== ArsA/GET3 Anion-transporting ATPase-like domain-containing protein (CHLRE_05g245158v5), Chlamydomonas reinhardtii ==

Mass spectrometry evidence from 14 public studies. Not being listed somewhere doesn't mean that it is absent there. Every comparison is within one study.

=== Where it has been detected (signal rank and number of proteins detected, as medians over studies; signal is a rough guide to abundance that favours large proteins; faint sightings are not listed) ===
cultured cells: no. 830 of 2200 (12 studies, middle half 720 to 1100)

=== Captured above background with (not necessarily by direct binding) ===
uL5c-HA pull-down vs untagged control, both at 25 °C [anti-HA pull-downs of plastid ribosomes (uL5c-HA) from Chlamydomonas reinhardtii CC-1690 cells vs anti-HA pull-downs from Chlamydomonas reinhardtii CC-1690 cells without HA-tagged protein]: 49-fold (n=3)
uL5c-HA pull-down vs untagged control, both after 15 min at 40 °C [anti-HA pull-downs of plastid ribosomes (uL5c-HA) from Chlamydomonas reinhardtii CC-1690 cells vs anti-HA pull-downs from Chlamydomonas reinhardtii CC-1690 cells without HA-tagged protein]: 11-fold (n=3)
VIPP1-TurboID pull-down vs mCherry-TurboID, ambient conditions, with added biotin [streptavidin pull-downs of biotinylated proteins from Chlamydomonas reinhardtii UVM4 cells]: 46-fold (n=3)
VIPP1-TurboID pull-down vs mCherry-TurboID, both after 2 mM H2O2 for 4 h, with added biotin [streptavidin pull-downs of biotinylated proteins from Chlamydomonas reinhardtii UVM4 cells]: 110-fold (n=3)
VIPP2-TurboID pull-down vs mCherry-TurboID, both after 2 mM H2O2 for 4 h, with added biotin [streptavidin pull-downs of biotinylated proteins from Chlamydomonas reinhardtii UVM4 cells]: 20-fold (n=3)